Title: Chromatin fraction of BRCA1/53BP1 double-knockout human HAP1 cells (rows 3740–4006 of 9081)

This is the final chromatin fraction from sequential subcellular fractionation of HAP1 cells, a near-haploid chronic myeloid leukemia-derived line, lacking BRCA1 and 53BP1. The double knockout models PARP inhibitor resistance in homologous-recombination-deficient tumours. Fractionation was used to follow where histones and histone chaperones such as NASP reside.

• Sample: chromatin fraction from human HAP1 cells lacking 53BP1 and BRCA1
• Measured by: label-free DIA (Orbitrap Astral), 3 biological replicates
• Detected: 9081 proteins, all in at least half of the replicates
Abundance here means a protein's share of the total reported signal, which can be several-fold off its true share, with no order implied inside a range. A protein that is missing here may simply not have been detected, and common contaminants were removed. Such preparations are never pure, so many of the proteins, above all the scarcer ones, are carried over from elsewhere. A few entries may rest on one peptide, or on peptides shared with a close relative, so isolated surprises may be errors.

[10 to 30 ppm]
• ABHD17B/ABHD17A (Alpha/beta hydrolase domain-containing protein 17B) [usual location: cell membrane and recycling endosome membrane]
• ACE (Angiotensin-converting enzyme) [usual location: cell membrane and cytoplasm]
• ACSF3 (Malonate--CoA ligase ACSF3, mitochondrial) [usual location: mitochondrion]
• ACTR6 (Actin-related protein 6) [usual location: cytoplasm and cytoskeleton]
• ADAM9 (Disintegrin and metalloproteinase domain-containing protein 9) [usual location: cell membrane and secreted]
• ADK (Adenosine kinase) [usual location: nucleus and cytoplasm]
• AIDA (Axin interactor, dorsalization-associated protein)
• AIF1L (Allograft inflammatory factor 1-like) [usual location: cytoplasm and cytoskeleton]
• ALDH16A1 (Aldehyde dehydrogenase family 16 member A1)
• ALG12 (Dol-P-Man:Man(7)GlcNAc(2)-PP-Dol alpha-1,6-mannosyltransferase) [usual location: endoplasmic reticulum]
• ANAPC7 (Anaphase-promoting complex subunit 7) [usual location: cytoplasm and cytoskeleton]
• ANK3 (Ankyrin-3) [usual location: cytoplasm and cytoskeleton]
• ARL6IP6 (ADP-ribosylation factor-like protein 6-interacting protein 6) [usual location: nucleus]
• ATF7IP (Activating transcription factor 7-interacting protein 1) [usual location: nucleus]
• ATG3 (Ubiquitin-like-conjugating enzyme ATG3) [usual location: cytoplasm]
• ATL1/ATL2 (Atlastin-1) [usual location: endoplasmic reticulum and Golgi]
• ATP13A3 (Polyamine-transporting ATPase 13A3) [usual location: recycling endosome membrane and early endosome membrane]
• ATPAF2 (ATP synthase mitochondrial F1 complex assembly factor 2) [usual location: mitochondrion]
• B3GLCT (Beta-1,3-glucosyltransferase) [usual location: endoplasmic reticulum]
• BACC1 (BPTF-associated chromatin complex component 1) [usual location: nucleus]
• BCL2L1 (Bcl-2-like protein 1) [usual location: mitochondrion and cytoplasmic vesicle]
• BUD13 (BUD13 homolog) [usual location: nucleus]
• C2orf49 (Ashwin) [usual location: nucleus]
• C3orf38 (Uncharacterized protein C3orf38)
• C8orf33 (UPF0488 protein C8orf33)
• CA2 (Carbonic anhydrase 2) [usual location: cytoplasm and cell membrane]
• CACNA1E (Voltage-dependent R-type calcium channel subunit alpha-1E) [usual location: membrane]
• CADM4 (Cell adhesion molecule 4) [usual location: membrane]
• CAMLG (Guided entry of tail-anchored proteins factor CAMLG) [usual location: endoplasmic reticulum]
• CAPN2 (Calpain-2 catalytic subunit) [usual location: cytoplasm and cell membrane]
• CCND3 (G1/S-specific cyclin-D3) [usual location: nucleus and cytoplasm]
• CD2AP (CD2-associated protein) [usual location: cytoplasm and cytoskeleton]
• CD46 (Membrane cofactor protein) [usual location: cytoplasmic vesicle and secretory vesicle]
• CDC27 (Cell division cycle protein 27 homolog) [usual location: nucleus and cytoplasm]
• CDCA3 (Cell division cycle-associated protein 3) [usual location: cytoplasm and cytosol]
• CEBPZ (CCAAT/enhancer-binding protein zeta) [usual location: nucleus]
• CELSR2 (Cadherin EGF LAG seven-pass G-type receptor 2) [usual location: cell membrane]
• CEMIP2 (Cell surface hyaluronidase CEMIP2) [usual location: cell membrane]
• CENPC (Centromere protein C) [usual location: nucleus and chromosome]
• CENPL (Centromere protein L) [usual location: nucleus and chromosome]
• CENPQ (Centromere protein Q) [usual location: nucleus and chromosome]
• CEP192 (Centrosomal protein of 192 kDa) [usual location: cytoplasm and cytoskeleton]
• CHCHD6 (MICOS complex subunit MIC25) [usual location: mitochondrion]
• CHD1/CHD2 (Chromodomain-helicase-DNA-binding protein 1) [usual location: nucleus and cytoplasm]
• CHD9 (Chromodomain-helicase-DNA-binding protein 9) [usual location: cytoplasm and nucleus]
• CHMP4A (Charged multivesicular body protein 4a) [usual location: cytoplasmic vesicle membrane and late endosome membrane]
• CHPT1 (Cholinephosphotransferase 1) [usual location: Golgi]
• CIAO1 (Probable cytosolic iron-sulfur protein assembly protein CIAO1) [usual location: cytoplasm]
• CIAO2A (Cytosolic iron-sulfur assembly component 2A) [usual location: cytoplasm]
• CIT (Citron Rho-interacting kinase) [usual location: cytoplasm]
• CMTR1 (Cap-specific mRNA (nucleoside-2'-O-)-methyltransferase 1) [usual location: nucleus]
• CNBP (CCHC-type zinc finger nucleic acid binding protein) [usual location: nucleus and cytoplasm]
• CNOT11 (CCR4-NOT transcription complex subunit 11) [usual location: cytoplasm and nucleus]
• COA1 (Cytochrome c oxidase assembly factor 1 homolog) [usual location: mitochondrion]
• CORO2A (Coronin-2A)
• COX6B1 (Cytochrome c oxidase subunit 6B1) [usual location: mitochondrion]
• CRAT (Carnitine O-acetyltransferase) [usual location: endoplasmic reticulum and peroxisome]
• CRBN (Protein cereblon) [usual location: cytoplasm and nucleus]
• CREBBP/EP300 (CREB-binding protein) [usual location: cytoplasm and nucleus]
• CREG1 (Protein CREG1) [usual location: secreted]
• CRTAP (Cartilage-associated protein) [usual location: secreted and extracellular space]
• CTSC (Dipeptidyl peptidase 1) [usual location: lysosome]
• CWC25 (Pre-mRNA-splicing factor CWC25 homolog) [usual location: nucleus]
• CWF19L2 (CWF19-like protein 2)
• DCK (Deoxycytidine kinase) [usual location: nucleus]
• DCTN4 (Dynactin subunit 4) [usual location: cytoplasm and cytoskeleton]
• DCUN1D1 (DCN1-like protein 1) [usual location: nucleus and cytoplasm]
• DDX11/DDX11L8 (ATP-dependent DNA helicase DDX11) [usual location: nucleus and nucleolus]
• DMAC2L (ATP synthase subunit s, mitochondrial) [usual location: mitochondrion]
• DNAAF5 (Dynein axonemal assembly factor 5) [usual location: cytoplasm and dynein axonemal particle]
• DOHH (Deoxyhypusine hydroxylase)
• DPP9 (Dipeptidyl peptidase 9) [usual location: cytoplasm and cytosol]
• EBF3/EBF2 (Transcription factor COE3) [usual location: nucleus]
• EFCAB14 (EF-hand calcium-binding domain-containing protein 14)
• EFNA5 (Ephrin-A5) [usual location: cell membrane and membrane]
• ELP1 (Elongator complex protein 1) [usual location: cytoplasm and nucleus]
• ENGASE (Cytosolic endo-beta-N-acetylglucosaminidase) [usual location: cytoplasm and cytosol]
• EPPK1 (Epiplakin) [usual location: cytoplasm and cytoskeleton]
• ERCC6L (DNA excision repair protein ERCC-6-like) [usual location: chromosome and centromere]
• ERI1 (3'-5' exoribonuclease 1) [usual location: cytoplasm and nucleus]
• ERMN (Ermin) [usual location: cytoplasm and cytoskeleton]
• EXTL2 (Exostosin-like 2) [usual location: endoplasmic reticulum and secreted]
• FAIM (Fas apoptotic inhibitory molecule 1) [usual location: cytoplasm]
• FAM20B (Glycosaminoglycan xylosylkinase) [usual location: Golgi]
• FAM210A (Protein FAM210A) [usual location: membrane and mitochondrion]
• FAM76B (Protein FAM76B) [usual location: nucleus]
• FANCD2 (Fanconi anemia group D2 protein) [usual location: nucleus]
• FANCE (Fanconi anemia group E protein) [usual location: nucleus]
• FKBP15 (FK506-binding protein 15) [usual location: cytoplasm and cell projection]
• FMC1 (Protein FMC1 homolog) [usual location: mitochondrion]
• FN3KRP (Ketosamine-3-kinase)
• GADL1 (Acidic amino acid decarboxylase GADL1)
• GALNT7 (N-acetylgalactosaminyltransferase 7) [usual location: Golgi]
• GATB (Glutamyl-tRNA(Gln) amidotransferase subunit B, mitochondrial) [usual location: mitochondrion]
• GIT1 (ARF GTPase-activating protein GIT1) [usual location: cytoplasm and synapse]
• GMNN (Geminin) [usual location: cytoplasm and nucleus]
• GNL1 (Guanine nucleotide-binding protein-like 1)
• GOLGA5 (Golgin subfamily A member 5) [usual location: Golgi]
• GPM6A (Neuronal membrane glycoprotein M6-a) [usual location: cell membrane and cell projection]
• GSTZ1 (Maleylacetoacetate isomerase) [usual location: cytoplasm]
• GTPBP4 (GTP-binding protein 4) [usual location: nucleus and nucleolus]
• GUF1 (Translation factor GUF1, mitochondrial) [usual location: mitochondrion]
• GULP1 (PTB domain-containing engulfment adapter protein 1) [usual location: cytoplasm]
• HIRA (Protein HIRA) [usual location: nucleus and pml body]
• HIRIP3 (HIRA-interacting protein 3) [usual location: nucleus]
• HLTF (Helicase-like transcription factor) [usual location: cytoplasm and nucleus]
• HMCES (Abasic site processing protein HMCES) [usual location: chromosome]
• HMGXB4 (HMG domain-containing protein 4) [usual location: nucleus]
• HPF1 (Histone PARylation factor 1) [usual location: chromosome and nucleus]
• HSD17B7 (3-keto-steroid reductase/17-beta-hydroxysteroid dehydrogenase 7) [usual location: endoplasmic reticulum]
• ILK (Scaffold protein ILK) [usual location: cell junction and focal adhesion]
• ITGA5 (Integrin alpha-5) [usual location: cell membrane and cell junction]
• ITPR1 (Inositol 1,4,5-trisphosphate-gated calcium channel ITPR1) [usual location: endoplasmic reticulum and cytoplasmic vesicle]
• ITPRIPL2 (Inositol 1,4,5-trisphosphate receptor-interacting protein-like 2) [usual location: membrane]
• ITSN1/ITSN2 (Intersectin-1) [usual location: endomembrane system and synapse]
• KATNA1 (Katanin p60 ATPase-containing subunit A1) [usual location: cytoplasm and midbody]
• KIFC1 (Kinesin-like protein KIFC1) [usual location: nucleus and cytoplasm]
• KLRG2 (Killer cell lectin-like receptor subfamily G member 2) [usual location: membrane]
• KNOP1 (Lysine-rich nucleolar protein 1) [usual location: nucleus and nucleolus]
• LACTB2 (Endoribonuclease LACTB2) [usual location: mitochondrion]
• LGALS3 (Galectin-3) [usual location: cytoplasm and nucleus]
• LIMD1 (LIM domain-containing protein 1) [usual location: cytoplasm and nucleus]
• LIMS1 (LIM and senescent cell antigen-like-containing domain protein 1) [usual location: cell junction and focal adhesion]
• LRBA (Lipopolysaccharide-responsive and beige-like anchor protein) [usual location: cell membrane and endoplasmic reticulum]
• LRRK1 (Leucine-rich repeat serine/threonine-protein kinase 1) [usual location: cytoplasm and cell membrane]
• LYAR (Cell growth-regulating nucleolar protein) [usual location: nucleus and nucleolus]
• MAN1B1 (Endoplasmic reticulum mannosyl-oligosaccharide 1,2-alpha-mannosidase) [usual location: endoplasmic reticulum]
• MAN2B1 (Lysosomal alpha-mannosidase) [usual location: lysosome]
• MARK2/MARK3/MARK1/… (Serine/threonine-protein kinase MARK2) [usual location: cell membrane and cytoplasm]
• MED15 (Mediator of RNA polymerase II transcription subunit 15) [usual location: cytoplasm and nucleus]
• MED16 (Mediator of RNA polymerase II transcription subunit 16) [usual location: nucleus]
• MEN1 (Menin) [usual location: nucleus]
• METTL5 (rRNA N(6)-adenosine-methyltransferase METTL5) [usual location: nucleus and presynapse]
• MFAP3/MFAP3L (Microfibril-associated glycoprotein 3) [usual location: cell membrane]
• MFGE8 (Lactadherin) [usual location: membrane and secreted]
• MFSD8 (Major facilitator superfamily domain-containing protein 8) [usual location: endosome membrane and lysosome]
• MIA2/CTAGE3P (Melanoma inhibitory activity protein 2) [usual location: endoplasmic reticulum]
• MIER1 (Mesoderm induction early response protein 1) [usual location: nucleus and cytoplasm]
• MOB4 (MOB-like protein phocein) [usual location: cytoplasm and perinuclear region]
• MPC1 (Mitochondrial pyruvate carrier 1) [usual location: mitochondrion]
• MTFR2 (Mitochondrial fission regulator 2) [usual location: mitochondrion]
• MTIF2 (Translation initiation factor IF-2, mitochondrial) [usual location: mitochondrion]
• MTPN (Myotrophin) [usual location: cytoplasm and nucleus]
• MTRF1 (Peptide chain release factor 1, mitochondrial) [usual location: mitochondrion]
• MUL1 (Mitochondrial ubiquitin ligase activator of NFKB 1) [usual location: mitochondrion and peroxisome]
• MVK (Mevalonate kinase) [usual location: cytoplasm and peroxisome]
• MYADM (Myeloid-associated differentiation marker) [usual location: membrane]
• NACC1 (Nucleus accumbens-associated protein 1) [usual location: nucleus and cytoplasm]
• NAP1L5 (Nucleosome assembly protein 1-like 5) [usual location: nucleus]
• NCAPH2 (Condensin-2 complex subunit H2) [usual location: nucleus and chromosome]
• NDUFAF1 (Complex I intermediate-associated protein 30, mitochondrial) [usual location: mitochondrion]
• NECTIN1 (Nectin-1) [usual location: cell membrane and cell junction]
• NEXN (Nexilin) [usual location: cytoplasm and cytoskeleton]
• NMD3 (60S ribosomal export protein NMD3) [usual location: cytoplasm and nucleus]
• NOTCH2 (Neurogenic locus notch homolog protein 2) [usual location: cell membrane and nucleus]
• NR2F6 (Nuclear receptor subfamily 2 group F member 6) [usual location: nucleus]
• NUDT11 (Diphosphoinositol polyphosphate phosphohydrolase 3-beta) [usual location: cytoplasm]
• NUDT16/NUDT16L1 (U8 snoRNA-decapping enzyme) [usual location: nucleus and nucleoplasm]
• NUDT9 (ADP-ribose pyrophosphatase, mitochondrial) [usual location: mitochondrion]
• OCIAD2 (OCIA domain-containing protein 2) [usual location: endosome and mitochondrion]
• PALLD (Palladin) [usual location: cytoplasm and cytoskeleton]
• PAPSS1 (Bifunctional 3'-phosphoadenosine 5'-phosphosulfate synthase 1)
• PEAK1 (Inactive tyrosine-protein kinase PEAK1) [usual location: cytoplasm and cytoskeleton]
• PELO (Protein pelota homolog) [usual location: cytoplasm]
• PEX12 (Peroxisome assembly protein 12) [usual location: peroxisome]
• PHC2 (Polyhomeotic-like protein 2) [usual location: nucleus]
• PIGO (GPI ethanolamine phosphate transferase 3, catalytic subunit) [usual location: endoplasmic reticulum]
• PNKD (Probable thioesterase PNKD) [usual location: cell membrane and mitochondrion]
• POGLUT2 (Protein O-glucosyltransferase 2) [usual location: endoplasmic reticulum]
• PPIC (Peptidyl-prolyl cis-trans isomerase C) [usual location: cytoplasm]
• PPIL2 (RING-type E3 ubiquitin-protein ligase PPIL2) [usual location: nucleus]
• PPM1L (Protein phosphatase 1L) [usual location: membrane]
• PPP1R18 (Phostensin) [usual location: cytoplasm and cytoskeleton]
• PPP6R2 (Serine/threonine-protein phosphatase 6 regulatory subunit 2) [usual location: cytoplasm]
• PRCC (Proline-rich protein PRCC) [usual location: nucleus]
• PRKAA1/PRKAA2 (5'-AMP-activated protein kinase catalytic subunit alpha-1) [usual location: cytoplasm and nucleus]
• PRKACB (cAMP-dependent protein kinase catalytic subunit beta) [usual location: cytoplasm and cell membrane]
• PRKCD (Protein kinase C delta type) [usual location: cytoplasm and perinuclear region]
• PRORP (Mitochondrial ribonuclease P catalytic subunit) [usual location: mitochondrion]
• PRPSAP1 (Phosphoribosyl pyrophosphate synthase-associated protein 1)
• PSEN1/PSEN2 (Presenilin-1) [usual location: endoplasmic reticulum and Golgi]
• PSMD9 (26S proteasome non-ATPase regulatory subunit 9)
• PSRC1 (Proline/serine-rich coiled-coil protein 1) [usual location: cytoplasm and cytoskeleton]
• PTGR1 (Prostaglandin reductase 1) [usual location: cytoplasm]
• PUS7 (Pseudouridylate synthase 7 homolog) [usual location: nucleus]
• QPCTL (Glutaminyl-peptide cyclotransferase-like protein) [usual location: Golgi]
• QSOX1 (Sulfhydryl oxidase 1) [usual location: Golgi and secreted]
• QTRT2 (Queuine tRNA-ribosyltransferase accessory subunit 2) [usual location: cytoplasm and mitochondrion]
• RAB33B (Ras-related protein Rab-33B) [usual location: Golgi and preautophagosomal structure membrane]
• RAD18 (E3 ubiquitin-protein ligase RAD18) [usual location: nucleus and cytoplasm]
• RAP2C (Ras-related protein Rap-2c) [usual location: cytoplasm and recycling endosome membrane]
• RARS2 (Probable arginine--tRNA ligase, mitochondrial) [usual location: mitochondrion]
• RBMX2 (RNA-binding motif protein, X-linked 2) [usual location: nucleus]
• RBPJ (Recombining binding protein suppressor of hairless) [usual location: nucleus and cytoplasm]
• RCE1 (CAAX prenyl protease 2) [usual location: endoplasmic reticulum]
• RDH14 (Retinol dehydrogenase 14)
• RELA (Transcription factor p65) [usual location: nucleus and cytoplasm]
• RGS10 (Regulator of G-protein signaling 10) [usual location: cytoplasm and cytosol]
• RHBDD2 (Rhomboid domain-containing protein 2) [usual location: Golgi]
• RMND5A (E3 ubiquitin-protein transferase RMND5A) [usual location: nucleus and nucleoplasm]
• RNF13 (E3 ubiquitin-protein ligase RNF13) [usual location: endoplasmic reticulum and late endosome membrane]
• RPAP1 (RNA polymerase II-associated protein 1) [usual location: nucleus]
• RPP38 (Ribonuclease P protein subunit p38) [usual location: nucleus and nucleolus]
• RRAS (Ras-related protein R-Ras) [usual location: cell membrane]
• RTCA (RNA 3'-terminal phosphate cyclase) [usual location: nucleus and nucleoplasm]
• RUFY1 (RUN and FYVE domain-containing protein 1) [usual location: early endosome membrane]
• SACS (Sacsin) [usual location: cytoplasm]
• SCAP (Sterol regulatory element-binding protein cleavage-activating protein) [usual location: endoplasmic reticulum and Golgi]
• SCRN1 (Secernin-1) [usual location: cytoplasm]
• SCYL2 (SCY1-like protein 2) [usual location: cytoplasmic vesicle and clathrin-coated vesicle]
• SERF2 (Small EDRK-rich factor 2)
• SERPINB1 (Leukocyte elastase inhibitor) [usual location: secreted and cytoplasm]
• SETD3 (Actin-histidine N-methyltransferase) [usual location: cytoplasm and nucleus]
• SH3BGRL (Adapter SH3BGRL) [usual location: cytoplasm and cytosol]
• SHOC2 (Leucine-rich repeat protein SHOC-2) [usual location: cytoplasm and nucleus]
• SHPK (Sedoheptulokinase) [usual location: cytoplasm]
• SKA1 (SKA complex subunit 1) [usual location: cytoplasm and cytoskeleton]
• SLC19A1 (Reduced folate transporter) [usual location: cell membrane and apical cell membrane]
• SLC30A5 (Proton-coupled zinc antiporter SLC30A5) [usual location: Golgi and cytoplasmic vesicle]
• SLC30A9 (Proton-coupled zinc antiporter SLC30A9, mitochondrial) [usual location: mitochondrion and nucleus]
• SMARCA2 (SWI/SNF-related matrix-associated actin-dependent regulator of chromatin subfamily A member 2) [usual location: nucleus]
• SP110 (Sp110 nuclear body protein) [usual location: nucleus]
• SPIN3/SPIN1 (Spindlin-3)
• SPINT2 (Kunitz-type protease inhibitor 2) [usual location: cell membrane and cytoplasm]
• SPNS1 (Protein spinster homolog 1) [usual location: lysosome and mitochondrion]
• SSBP3/SSBP2/SSBP4 (Single-stranded DNA-binding protein 3) [usual location: nucleus]
• STAT2 (Signal transducer and activator of transcription 2) [usual location: cytoplasm and nucleus]
• SUPT20H (Transcription factor SPT20 homolog) [usual location: nucleus]
• TAF5 (Transcription initiation factor TFIID subunit 5) [usual location: nucleus]
• TBC1D15 (TBC1 domain family member 15) [usual location: cytoplasm]
• TBC1D9B (TBC1 domain family member 9B) [usual location: membrane]
• TBCEL (Tubulin-specific chaperone cofactor E-like protein) [usual location: cytoplasm and cytoskeleton]
• TCAF1 (TRPM8 channel-associated factor 1) [usual location: cell membrane]
• TCEAL3 (Transcription elongation factor A protein-like 3) [usual location: nucleus]
• TCEAL4/TCEAL2 (Transcription elongation factor A protein-like 4) [usual location: nucleus]
• TCF7L1/LEF1/TCF7L2/… (Transcription factor 7-like 1) [usual location: nucleus]
• TENM4 (Teneurin-4) [usual location: cell membrane and cell projection]
• TERF2 (Telomeric repeat-binding factor 2) [usual location: nucleus and chromosome]
• TFDP1 (Transcription factor Dp-1) [usual location: nucleus and cytoplasm]
• TIMELESS (Protein timeless homolog) [usual location: nucleus and chromosome]
• TIMM29 (Mitochondrial import inner membrane translocase subunit Tim29) [usual location: mitochondrion]
• TKFC (Triokinase/FMN cyclase)
• TMEM230 (Transmembrane protein 230) [usual location: membrane and Golgi]
• TMF1 (TATA element modulatory factor) [usual location: cytoplasm and nucleus]
• TNIK (TRAF2 and NCK-interacting protein kinase) [usual location: nucleus and cytoplasm]
• TNKS1BP1 (182 kDa tankyrase-1-binding protein) [usual location: nucleus and cytoplasm]
• TNRC6A/TNRC6C (Trinucleotide repeat-containing gene 6A protein) [usual location: cytoplasm and p-body]
• TOR1A (Torsin-1A) [usual location: endoplasmic reticulum and nucleus]
• TP53I11 (Tumor protein p53-inducible protein 11) [usual location: membrane]
• TPD52L1 (Tumor protein D53)
• TSEN34 (tRNA-splicing endonuclease subunit Sen34) [usual location: nucleus and nucleolus]
• TTC5 (Tetratricopeptide repeat protein 5) [usual location: nucleus and cytoplasm]
• TTF2 (Transcription termination factor 2) [usual location: cytoplasm and nucleus]
• TUBGCP2 (Gamma-tubulin complex component 2) [usual location: cytoplasm and cytoskeleton]
• UAP1 (UDP-N-acetylhexosamine pyrophosphorylase) [usual location: cytoplasm and cytosol]
• UBA6 (Ubiquitin-like modifier-activating enzyme 6)
• UBE2J1 (Ubiquitin-conjugating enzyme E2 J1) [usual location: endoplasmic reticulum]
• UNC119/UNC119B (Protein unc-119 homolog A) [usual location: cytoplasm and cytoskeleton]
• VAC14 (Protein VAC14 homolog) [usual location: endosome membrane and microsome membrane]
• WDR46 (WD repeat-containing protein 46) [usual location: nucleus and nucleolus]
• WDR76 (WD repeat-containing protein 76)
• XPO7 (Exportin-7) [usual location: cytoplasm and nucleus]
• ZMIZ2/ZMIZ1 (Zinc finger MIZ domain-containing protein 2) [usual location: nucleus]
• ZMYM1 (Zinc finger MYM-type protein 1) [usual location: nucleus]
• ZMYM2 (Zinc finger MYM-type protein 2) [usual location: nucleus]
• ZNF518A (Zinc finger protein 518A) [usual location: nucleus]
• ZYG11B (Protein zyg-11 homolog B) [usual location: cytoplasm]